Title: Two-component system WalR/WalK regulatory protein YycH (yycH) in Bacillus subtilis [Q794W0]

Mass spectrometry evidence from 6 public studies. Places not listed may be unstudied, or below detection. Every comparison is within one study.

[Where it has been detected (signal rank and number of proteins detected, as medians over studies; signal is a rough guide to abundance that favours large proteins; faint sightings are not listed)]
- cultured cells | rank 980 of 1800 (3 studies, 950 to 1200)
- pellicle biofilm | rank 1500 of 2500 (1 study)

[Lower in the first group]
- subtilin-induced IsaA production (2 h) vs non-induced — crude membrane fraction of Bacillus subtilis 168 carrying pRAG3::isaA grown in LB medium — quantified only in non-induced (n=3)
- 3% ethanol (60 min) vs untreated, in rsbRA/rsbS stop-codon strain — Bacillus subtilis PY79 cells with stop codons in rsbRA and rsbS and deletion of other stressosome components — 1.6-fold (n=3)